**TIM50 (Mitochondrial import inner membrane translocase subunit TIM50), Saccharomyces cerevisiae**

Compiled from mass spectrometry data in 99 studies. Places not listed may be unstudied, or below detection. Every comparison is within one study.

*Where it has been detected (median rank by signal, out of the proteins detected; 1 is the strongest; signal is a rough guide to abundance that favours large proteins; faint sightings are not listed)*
cultured cells  no. 850 of 3000 (76 studies, middle half 680 to 990)
colonies  no. 840 of 2500 (1 study)
meiotic cells  no. 870 of 2600 (1 study)

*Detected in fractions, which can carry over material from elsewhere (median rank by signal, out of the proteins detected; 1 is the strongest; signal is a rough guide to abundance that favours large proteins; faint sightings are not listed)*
cultured cells, mitochondria  no. 130 of 2600 (7 studies, 66 to 400)
cultured cells, vacuolar membrane  no. 180 of 2600 (1 study)
cultured cells, carbonate-washed membranes  no. 250 of 2900 (1 study)
cultured cells, nucleus  no. 280 of 3400 (2 studies, 200 to 360)
cultured cells, 3,000 g pellet  no. 300 of 3900 (1 study)
cultured cells, vacuoles  no. 220 of 1600 (2 studies, 130 to 300)
cultured cells, 1,000 g pellet  no. 340 of 3900 (1 study)
cultured cells, ER membranes, Elo3 immunoisolation  no. 380 of 2100 (1 study)
cultured cells, ER membranes, Rtn1 immunoisolation  no. 420 of 2300 (1 study)
cultured cells, insoluble fraction  no. 530 of 3000 (2 studies, 320 to 740)
cultured cells, crude membranes  no. 640 of 3500 (1 study)
cultured cells, 6,000 g pellet  no. 720 of 4000 (1 study)
cultured cells, chromatin  no. 1200 of 4300 (2 studies, 1100 to 1200)

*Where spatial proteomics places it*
mitochondrion  yeast cells

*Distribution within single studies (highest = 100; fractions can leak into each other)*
fractions of cultured cells: carbonate-washed membranes 100, ER membranes, Rtn1 immunoisolation 92, crude membranes 45, whole 36
fractions of cultured cells: 3,000 g pellet 100, 1,000 g pellet 81, 6,000 g pellet 29, 12,000 g pellet 1

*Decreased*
46 °C for 30 min vs 25 °C — soluble fraction of Saccharomyces cerevisiae cultures — quantified only in 25 °C (n=3)
10 h vs 0 h in sporulation medium — diploid SK1 budding yeast cells — 1.7x (n=3)
desiccated and rehydrated soluble fraction vs total lysate — clarified lysate of Saccharomyces cerevisiae BY4742 cells from log-phase culture — 2.3x (n=3)
37 °C vs 23 °C in wild type — mitochondria isolated from Saccharomyces cerevisiae YPH499 cells — 1.6x (n=4)

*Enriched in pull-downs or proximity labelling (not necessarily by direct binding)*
Phb1-ALFA pull-down vs untagged wild type, both treated with DSG — anti-ALFA pull-downs from isolated mitochondria of Saccharomyces cerevisiae W303 strains — 30x (n=5)
Mic60-PA pull-down vs untagged wild-type control — Protein A affinity purifications from Saccharomyces cerevisiae mitochondria — 24x (n=4)
Psd1-His vs untagged wild type — Psd1-His containing complexes from mitochondria of Saccharomyces cerevisiae — 7x (n=4)
intermembrane space APEX vs no APEX, wild type — streptavidin pull-downs of biotinylated proteins from isolated mitochondria of Saccharomyces cerevisiae — 12x (n=4)
Aim11-HA pull-down vs empty vector — anti-HA immunoprecipitates from isolated mitochondria of Saccharomyces cerevisiae — quantified only in Aim11-HA (n=2)

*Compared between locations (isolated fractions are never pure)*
pellet vs supernatant fraction, unstressed — high-speed sedimentation fractions of cross-linked lysate of Saccharomyces cerevisiae cells expressing Myc-tagged Tpk3 — 3.5x higher (n=3)
Elo3-isolated ER membranes vs whole cell lysate — Saccharomyces cerevisiae cells expressing Elo3 bait grown in SCD complete medium — 4.5x higher (n=3)
Rtn1-isolated ER membranes vs whole cell lysate — Saccharomyces cerevisiae cells expressing Rtn1 bait grown in SCD complete medium — 3.9x higher (n=3)